== Putative inactive linolenate hydroperoxide lyase (LOC542163), Zea mays [B4G010] ==

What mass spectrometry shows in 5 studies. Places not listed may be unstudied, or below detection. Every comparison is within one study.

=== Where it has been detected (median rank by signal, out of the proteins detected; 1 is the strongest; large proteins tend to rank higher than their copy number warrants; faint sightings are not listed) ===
  leaf; no. 330 of 1500 (3 studies, 260 to 400)

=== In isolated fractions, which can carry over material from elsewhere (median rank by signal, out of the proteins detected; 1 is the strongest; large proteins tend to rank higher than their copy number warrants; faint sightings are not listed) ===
  leaf, depleted of abundant proteins; no. 600 of 2100 (1 study)

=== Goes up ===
  drought (10 days) vs well-watered, in inbred B73 — RuBisCO-depleted leaf extracts of maize inbred B73 — 2.5× (n=3)
  live vs autoclaved Andropogon inoculum, both under drought — roots of greenhouse-grown maize plants inoculated with Andropogon virginicus soil rhizobiota — 2.3× (n=3)

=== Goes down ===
  PEG osmotic stress vs control in tolerant line — leaves of popcorn maize seedlings of the osmotic-tolerant inbred line 1824-2 — 24× (n=3)